Neurospora crassa NCU08923 – Zinc knuckle domain-containing protein

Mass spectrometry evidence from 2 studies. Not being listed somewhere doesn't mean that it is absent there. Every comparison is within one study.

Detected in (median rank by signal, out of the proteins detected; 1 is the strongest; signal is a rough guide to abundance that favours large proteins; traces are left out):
- cultured cells	rank 300 of 2800 (1 study)
- mycelium	rank 780 of 3600 (1 study)
- conidia	rank 830 of 3600 (1 study)